## V-type proton ATPase subunit C (ATP6V1C1) in Felis catus

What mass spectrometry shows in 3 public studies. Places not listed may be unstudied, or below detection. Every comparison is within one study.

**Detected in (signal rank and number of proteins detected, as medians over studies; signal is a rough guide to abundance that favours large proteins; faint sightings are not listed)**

* renal cortex [rank 300 of 2600 (1 study)]
* renal medulla [rank 410 of 2400 (1 study)]
* brain [rank 490 of 1300 (1 study)]
* oocytes [rank 1600 of 3200 (1 study)]